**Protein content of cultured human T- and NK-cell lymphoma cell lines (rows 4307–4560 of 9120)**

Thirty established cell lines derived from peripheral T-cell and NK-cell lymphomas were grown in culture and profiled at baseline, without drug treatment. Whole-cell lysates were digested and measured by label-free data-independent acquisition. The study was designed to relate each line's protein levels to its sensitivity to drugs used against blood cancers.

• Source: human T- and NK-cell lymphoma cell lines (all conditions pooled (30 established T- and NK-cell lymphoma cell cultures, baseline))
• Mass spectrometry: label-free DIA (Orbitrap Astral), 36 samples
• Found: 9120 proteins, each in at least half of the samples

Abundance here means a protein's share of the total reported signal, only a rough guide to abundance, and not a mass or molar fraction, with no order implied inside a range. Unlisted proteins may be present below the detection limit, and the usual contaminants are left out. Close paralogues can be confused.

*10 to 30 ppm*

| Gene | Accession | Protein name |
| --- | --- | --- |
| ACADS | P16219 | Short-chain specific acyl-CoA dehydrogenase, mitochondrial |
| AGTPBP1 | Q9UPW5 | Cytosolic carboxypeptidase 1 |
| AKAP11 | Q9UKA4 | A-kinase anchor protein 11 |
| ALG11 | Q2TAA5 | GDP-Man:Man(3)GlcNAc(2)-PP-Dol alpha-1,2-mannosyltransferase |
| ALKBH1 | Q13686 | Nucleic acid dioxygenase ALKBH1 |
| ANKLE2 | Q86XL3 | Ankyrin repeat and LEM domain-containing protein 2 |
| ANKS1A | Q92625 | Ankyrin repeat and SAM domain-containing protein 1A |
| APAF1 | O14727 | Apoptotic protease-activating factor 1 |
| APOBEC3B | Q9UH17 | DNA dC->dU-editing enzyme APOBEC-3B |
| ARID2 | Q68CP9 | AT-rich interactive domain-containing protein 2 |
| ARK2N | Q96B23 | Protein ARK2N |
| ASB6 | Q9NWX5 | Ankyrin repeat and SOCS box protein 6 |
| ATAD2 | Q6PL18 | ATPase family AAA domain-containing protein 2 |
| ATM | Q13315 | Serine-protein kinase ATM |
| ATP6AP1 | Q15904 | V-type proton ATPase subunit S1 |
| BET1L | Q9NYM9 | BET1-like protein |
| BLMH | Q13867 | Bleomycin hydrolase |
| BLTP3B | A0JNW5 | Bridge-like lipid transfer protein family member 3B |
| BORCS5 | Q969J3 | BLOC-1-related complex subunit 5 |
| BSDC1 | Q9NW68 | BSD domain-containing protein 1 |
| C15orf40 | Q8WUR7 | UPF0235 protein C15orf40 |
| CAMSAP3 | Q9P1Y5 | Calmodulin-regulated spectrin-associated protein 3 |
| CCND2 | P30279 | G1/S-specific cyclin-D2 |
| CCNL2 | Q96S94 | Cyclin-L2 |
| CD2 | P06729 | T-cell surface antigen CD2 |
| CDC37L1 | Q7L3B6 | Hsp90 co-chaperone Cdc37-like 1 |
| CDC45 | O75419 | Cell division control protein 45 homolog |
| CEP44 | Q9C0F1 | Centrosomal protein of 44 kDa |
| CFAP36 | Q96G28 | Cilia- and flagella-associated protein 36 |
| CHCHD7 | Q9BUK0 | Coiled-coil-helix-coiled-coil-helix domain-containing protein 7 |
| CHEK2 | O96017 | Serine/threonine-protein kinase Chk2 |
| CKAP2 | Q8WWK9 | Cytoskeleton-associated protein 2 |
| CLPTM1L | Q96KA5 | Lipid scramblase CLPTM1L |
| CNOT8 | Q9UFF9 | CCR4-NOT transcription complex subunit 8 |
| COQ5 | Q5HYK3 | 2-methoxy-6-polyprenyl-1,4-benzoquinol methylase, mitochondrial |
| CRBN | Q96SW2 | Protein cereblon |
| CRTC2 | Q53ET0 | CREB-regulated transcription coactivator 2 |
| DCAF13 | Q9NV06 | DDB1- and CUL4-associated factor 13 |
| DGCR8 | Q8WYQ5 | Microprocessor complex subunit DGCR8 |
| DGLUCY | Q7Z3D6 | D-glutamate cyclase, mitochondrial |
| DHX35 | Q9H5Z1 | Probable ATP-dependent RNA helicase DHX35 |
| DIAPH2 | O60879 | Protein diaphanous homolog 2 |
| DIAPH3 | Q9NSV4 | Protein diaphanous homolog 3 |
| DOK1 | Q99704 | Docking protein 1 |
| DOK2 | O60496 | Docking protein 2 |
| DPF2 | Q92785 | Zinc finger protein ubi-d4 |
| DPH6 | Q7L8W6 | Diphthine--ammonia ligase |
| DPYSL5 | Q9BPU6 | Dihydropyrimidinase-related protein 5 |
| DUSP11 | O75319 | RNA/RNP complex-1-interacting phosphatase |
| DYM | Q7RTS9 | Dymeclin |
| E2F7 | Q96AV8 | Transcription factor E2F7 |
| EAF2 | Q96CJ1 | ELL-associated factor 2 |
| EBI3 | Q14213 | Interleukin-27 subunit beta |
| EEF2K | O00418 | Eukaryotic elongation factor 2 kinase |
| EHD2 | Q9NZN4 | EH domain-containing protein 2 |
| ELOVL1 | Q9BW60 | Very long chain fatty acid elongase 1 |
| ENDOD1 | O94919 | Endonuclease domain-containing 1 protein |
| ENDOG | Q14249 | Endonuclease G, mitochondrial |
| ENO3 | P13929 | Beta-enolase |
| ENOSF1 | Q7L5Y1 | Mitochondrial enolase superfamily member 1 |
| ENPP4 | Q9Y6X5 | Bis(5'-adenosyl)-triphosphatase ENPP4 |
| EPAS1 | Q99814 | Endothelial PAS domain-containing protein 1 |
| ERCC2 | P18074 | General transcription and DNA repair factor IIH helicase subunit XPD |
| ERCC3 | P19447 | General transcription and DNA repair factor IIH helicase/translocase subunit XPB |
| ESCO2 | Q56NI9 | N-acetyltransferase ESCO2 |
| ESS2 | Q96DF8 | Splicing factor ESS-2 homolog |
| F10 | P00742 | Coagulation factor X |
| FAIM | Q9NVQ4 | Fas apoptotic inhibitory molecule 1 |
| FER | P16591 | Tyrosine-protein kinase Fer |
| FES | P07332 | Tyrosine-protein kinase Fes/Fps |
| FOXK2 | Q01167 | Forkhead box protein K2 |
| FRAS1 | Q86XX4 | Extracellular matrix organizing protein FRAS1 |
| GAN | Q9H2C0 | Gigaxonin |
| GFER | P55789 | FAD-linked sulfhydryl oxidase ALR |
| GHDC | Q8N2G8 | GH3 domain-containing protein |
| GNPDA2 | Q8TDQ7 | Glucosamine-6-phosphate deaminase 2 |
| GPATCH1 | Q9BRR8 | G patch domain-containing protein 1 |
| GPS2 | Q13227 | G protein pathway suppressor 2 |
| GSTM1 | P09488 | Glutathione S-transferase Mu 1 |
| GTPBP8 | Q8N3Z3 | GTP-binding protein 8 |
| GTSF1 | Q8WW33 | Gametocyte-specific factor 1 |
| GUSB | P08236 | Beta-glucuronidase |
| HAUS2 | Q9NVX0 | HAUS augmin-like complex subunit 2 |
| HAUS3 | Q68CZ6 | HAUS augmin-like complex subunit 3 |
| HDAC7 | Q8WUI4 | Histone deacetylase 7 |
| HEATR5B | Q9P2D3 | HEAT repeat-containing protein 5B |
| HEBP1 | Q9NRV9 | Heme-binding protein 1 |
| HINT3 | Q9NQE9 | Adenosine 5'-monophosphoramidase HINT3 |
| HMCES | Q96FZ2 | Abasic site processing protein HMCES |
| HOMER1 | Q86YM7 | Homer protein homolog 1 |
| HPS3 | Q969F9 | BLOC-2 complex member HPS3 |
| HS1BP3 | Q53T59 | HCLS1-binding protein 3 |
| HS3ST3B1 | Q9Y662 | Heparan sulfate glucosamine 3-O-sulfotransferase 3B1 |
| HSDL1 | Q3SXM5 | Inactive hydroxysteroid dehydrogenase-like protein 1 |
| IMP3 | Q9NV31 | U3 small nucleolar ribonucleoprotein protein IMP3 |
| INVS | Q9Y283 | Inversin |
| ITGB1BP1 | O14713 | Integrin beta-1-binding protein 1 |
| KAT8 | Q9H7Z6 | Histone acetyltransferase KAT8 |
| KATNB1 | Q9BVA0 | Katanin p80 WD40 repeat-containing subunit B1 |
| KDELR1 | P24390 | ER lumen protein-retaining receptor 1 |
| KDM4A | O75164 | Lysine-specific demethylase 4A |
| KLC3 | Q6P597 | Kinesin light chain 3 |
| KLHL20 | Q9Y2M5 | Kelch-like protein 20 |
| KLHL9 | Q9P2J3 | Kelch-like protein 9 |
| LACTB | P83111 | Serine beta-lactamase-like protein LACTB, mitochondrial |
| LAMB1 | P07942 | Laminin subunit beta-1 |
| LCLAT1 | Q6UWP7 | Lysocardiolipin acyltransferase 1 |
| LPP | Q93052 | Lipoma-preferred partner |
| LYRM2 | Q9NU23 | LYR motif-containing protein 2 |
| MAD2L1BP | Q15013 | MAD2L1-binding protein |
| MAD2L2 | Q9UI95 | Mitotic spindle assembly checkpoint protein MAD2B |
| MADD | Q8WXG6 | MAP kinase-activating death domain protein |
| MAP2K7 | O14733 | Dual specificity mitogen-activated protein kinase kinase 7 |
| MARK2 | Q7KZI7 | Serine/threonine-protein kinase MARK2 |
| MB21D2 | Q8IYB1 | Nucleotidyltransferase MB21D2 |
| MBD3 | O95983 | Methyl-CpG-binding domain protein 3 |
| MCTP2 | Q6DN12 | Multiple C2 and transmembrane domain-containing protein 2 |
| MED19 | A0JLT2 | Mediator of RNA polymerase II transcription subunit 19 |
| MED9 | Q9NWA0 | Mediator of RNA polymerase II transcription subunit 9 |
| MGRN1 | O60291 | E3 ubiquitin-protein ligase MGRN1 |
| Mgu | P10746 | Uroporphyrinogen-III synthase |
| MINPP1 | Q9UNW1 | Multiple inositol polyphosphate phosphatase 1 |
| MON1B | Q7L1V2 | Vacuolar fusion protein MON1 homolog B |
| MPLKIP | Q8TAP9 | M-phase-specific PLK1-interacting protein |
| MRPL35 | Q9NZE8 | Large ribosomal subunit protein bL35m |
| MRPS11 | P82912 | Small ribosomal subunit protein uS11m |
| MT-CO2 | P00403 | Cytochrome c oxidase subunit 2 |
| MTCL2 | O94964 | Microtubule cross-linking factor 2 |
| MTG1 | Q9BT17 | Mitochondrial ribosome-associated GTPase 1 |
| MTMR14 | Q8NCE2 | Phosphatidylinositol-3,5-bisphosphate 3-phosphatase MTMR14 |
| NCBP3 | Q53F19 | Nuclear cap-binding protein subunit 3 |
| NCOA5 | Q9HCD5 | Nuclear receptor coactivator 5 |
| NDUFA8 | P51970 | NADH dehydrogenase [ubiquinone] 1 alpha subcomplex subunit 8 |
| NDUFS7 | O75251 | NADH dehydrogenase [ubiquinone] iron-sulfur protein 7, mitochondrial |
| NEDD4L | Q96PU5 | E3 ubiquitin-protein ligase NEDD4-like |
| NEPRO | Q6NW34 | Nucleolus and neural progenitor protein |
| NF1 | P21359 | Neurofibromin |
| NOL3 | O60936 | Nucleolar protein 3 |
| NSA2 | O95478 | Ribosome biogenesis protein NSA2 homolog |
| NUFIP1 | Q9UHK0 | FMR1-interacting protein NUFIP1 |
| NVL | O15381 | Nuclear valosin-containing protein-like |
| PARS2 | Q7L3T8 | Probable proline--tRNA ligase, mitochondrial |
| PAWR | Q96IZ0 | PRKC apoptosis WT1 regulator protein |
| PCCA | P05165 | Propionyl-CoA carboxylase alpha chain, mitochondrial |
| PDE4A | P27815 | 3',5'-cyclic-AMP phosphodiesterase 4A |
| PDP1 | Q9P0J1 | [Pyruvate dehydrogenase [acetyl-transferring]]-phosphatase 1, mitochondrial |
| PGM2L1 | Q6PCE3 | Glucose 1,6-bisphosphate synthase |
| PIK3CA | P42336 | Phosphatidylinositol 4,5-bisphosphate 3-kinase catalytic subunit alpha isoform |
| PLCB3 | Q01970 | 1-phosphatidylinositol 4,5-bisphosphate phosphodiesterase beta-3 |
| POFUT2 | Q9Y2G5 | GDP-fucose protein O-fucosyltransferase 2 |
| POLB | P06746 | DNA polymerase beta |
| POLR3D | P05423 | DNA-directed RNA polymerase III subunit RPC4 |
| POM121C | A8CG34 | Nuclear envelope pore membrane protein POM 121C |
| PPFIA1 | Q13136 | Liprin-alpha-1 |
| PPIP5K1 | Q6PFW1 | Inositol hexakisphosphate and diphosphoinositol-pentakisphosphate kinase 1 |
| PRAF2 | O60831 | PRA1 family protein 2 |
| PRMT7 | Q9NVM4 | Protein arginine N-methyltransferase 7 |
| PRMT9 | Q6P2P2 | Protein arginine N-methyltransferase 9 |
| PROSER1 | Q86XN7 | Proline and serine-rich protein 1 |
| PRPF18 | Q99633 | Pre-mRNA-splicing factor 18 |
| PRRC2B | Q5JSZ5 | Protein PRRC2B |
| PSD4 | Q8NDX1 | PH and SEC7 domain-containing protein 4 |
| PSMG3 | Q9BT73 | Proteasome assembly chaperone 3 |
| PTK2B | Q14289 | Protein-tyrosine kinase 2-beta |
| PTRH2 | Q9Y3E5 | Peptidyl-tRNA hydrolase 2, mitochondrial |
| PTTG1 | O95997 | Securin |
| PUS3 | Q9BZE2 | tRNA pseudouridine(38/39) synthase |
| PYROXD1 | Q8WU10 | Pyridine nucleotide-disulfide oxidoreductase domain-containing protein 1 |
| QRSL1 | Q9H0R6 | Glutamyl-tRNA(Gln) amidotransferase subunit A, mitochondrial |
| QSOX1 | O00391 | Sulfhydryl oxidase 1 |
| RAB33A | Q14088 | Ras-related protein Rab-33A |
| RAB33B | Q9H082 | Ras-related protein Rab-33B |
| RAD54L2 | Q9Y4B4 | Helicase ARIP4 |
| RALBP1 | Q15311 | RalA-binding protein 1 |
| RALGAPA1 | Q6GYQ0 | Ral GTPase-activating protein subunit alpha-1 |
| RAPGEF6 | Q8TEU7 | Rap guanine nucleotide exchange factor 6 |
| RBM15B | Q8NDT2 | Putative RNA-binding protein 15B |
| RBM38 | Q9H0Z9 | RNA-binding protein 38 |
| RELB | Q01201 | Transcription factor RelB |
| RETREG3 | Q86VR2 | Reticulophagy regulator 3 |
| RINT1 | Q6NUQ1 | RAD50-interacting protein 1 |
| RNF220 | Q5VTB9 | E3 ubiquitin-protein ligase RNF220 |
| RNF31 | Q96EP0 | E3 ubiquitin-protein ligase RNF31 |
| RP9 | Q8TA86 | Retinitis pigmentosa 9 protein |
| RTN4IP1 | Q8WWV3 | NAD(P)H oxidoreductase RTN4IP1, mitochondrial |
| RXRB | P28702 | Retinoic acid receptor RXR-beta |
| SAMD1 | Q6SPF0 | Sterile alpha motif domain-containing protein 1 |
| SAMD9L | Q8IVG5 | Sterile alpha motif domain-containing protein 9-like |
| SCEL | O95171 | Sciellin |
| SCRN2 | Q96FV2 | Secernin-2 |
| SCRN3 | Q0VDG4 | Secernin-3 |
| SETD2 | Q9BYW2 | Histone-lysine N-methyltransferase SETD2 |
| SETDB1 | Q15047 | Histone-lysine N-methyltransferase SETDB1 |
| SHARPIN | Q9H0F6 | Sharpin |
| SHC1 | P29353 | SHC-transforming protein 1 |
| SIK3 | Q9Y2K2 | Serine/threonine-protein kinase SIK3 |
| SLC1A4 | P43007 | Neutral amino acid transporter A |
| SLC30A1 | Q9Y6M5 | Proton-coupled zinc antiporter SLC30A1 |
| SLC35B3 | Q9H1N7 | Adenosine 3'-phospho 5'-phosphosulfate transporter 2 |
| SLC43A2 | Q8N370 | Large neutral amino acids transporter small subunit 4 |
| SMG5 | Q9UPR3 | Nonsense-mediated mRNA decay factor SMG5 |
| SPDL1 | Q96EA4 | Protein Spindly |
| STK10 | O94804 | Serine/threonine-protein kinase 10 |
| STK17B | O94768 | Serine/threonine-protein kinase 17B |
| STX10 | O60499 | Syntaxin-10 |
| STX8 | Q9UNK0 | Syntaxin-8 |
| SYNE3 | Q6ZMZ3 | Nesprin-3 |
| TADA3 | O75528 | Transcriptional adapter 3 |
| TAF7 | Q15545 | Transcription initiation factor TFIID subunit 7 |
| TAMM41 | Q96BW9 | Phosphatidate cytidylyltransferase, mitochondrial |
| TARBP1 | Q13395 | tRNA (guanosine(18)-2'-O)-methyltransferase TARBP1 |
| TEFM | Q96QE5 | Transcription elongation factor, mitochondrial |
| TENT4B | Q8NDF8 | Terminal nucleotidyltransferase 4B |
| TGS1 | Q96RS0 | Trimethylguanosine synthase |
| THAP11 | Q96EK4 | THAP domain-containing protein 11 |
| THAP12 | O43422 | 52 kDa repressor of the inhibitor of the protein kinase |
| THTPA | Q9BU02 | Thiamine-triphosphatase |
| TJAP1 | Q5JTD0 | Tight junction-associated protein 1 |
| TMBIM6 | P55061 | Bax inhibitor 1 |
| TMEM209 | Q96SK2 | Transmembrane protein 209 |
| TOR1AIP2 | Q8NFQ8 | Torsin-1A-interacting protein 2 |
| TOX | O94900 | Thymocyte selection-associated high mobility group box protein TOX |
| TRAPPC10 | P48553 | Trafficking protein particle complex subunit 10 |
| TRMU | O75648 | Mitochondrial tRNA-specific 2-thiouridylase 1 |
| TRNAU1AP | Q9NX07 | tRNA selenocysteine 1-associated protein 1 |
| TRUB1 | Q8WWH5 | Pseudouridylate synthase TRUB1 |
| TSC2 | P49815 | Tuberin |
| TSPYL1 | Q9H0U9 | Testis-specific Y-encoded-like protein 1 |
| TSR3 | Q9UJK0 | 18S rRNA aminocarboxypropyltransferase |
| TTC38 | Q5R3I4 | Tetratricopeptide repeat protein 38 |
| TTC39C | Q8N584 | Tetratricopeptide repeat protein 39C |
| TTPAL | Q9BTX7 | Alpha-tocopherol transfer protein-like |
| TUBAL3 | A6NHL2 | Tubulin alpha chain-like 3 |
| TXNRD2 | Q9NNW7 | Thioredoxin reductase 2, mitochondrial |
| TYK2 | P29597 | Non-receptor tyrosine-protein kinase TYK2 |
| UBAC1 | Q9BSL1 | Ubiquitin-associated domain-containing protein 1 |
| UBALD1 | Q8TB05 | UBA-like domain-containing protein 1 |
| UNC13D | Q70J99 | Protein unc-13 homolog D |
| VMA21 | Q3ZAQ7 | Vacuolar ATPase assembly integral membrane protein VMA21 |
| VPS41 | P49754 | Vacuolar protein sorting-associated protein 41 homolog |
| VPS50 | Q96JG6 | Syndetin |
| WDR45 | Q9Y484 | WD repeat domain phosphoinositide-interacting protein 4 |
| WDR62 | O43379 | WD repeat-containing protein 62 |
| WDR73 | Q6P4I2 | Integrator complex assembly factor WDR73 |
| WDR89 | Q96FK6 | WD repeat-containing protein 89 |
| WNK2 | Q9Y3S1 | Serine/threonine-protein kinase WNK2 |
| WRN | Q14191 | Bifunctional 3'-5' exonuclease/ATP-dependent helicase WRN |
| YIPF3 | Q9GZM5 | Protein YIPF3 |
| ZCCHC9 | Q8N567 | Zinc finger CCHC domain-containing protein 9 |
| ZFP91 | Q96JP5 | E3 ubiquitin-protein ligase ZFP91 |
| ZGPAT | Q8N5A5 | Zinc finger CCCH-type with G patch domain-containing protein |
| ZNF787 | Q6DD87 | Zinc finger protein 787 |
| ZNHIT6 | Q9NWK9 | Box C/D snoRNA protein 1 |
| ZZEF1 | O43149 | Zinc finger ZZ-type and EF-hand domain-containing protein 1 |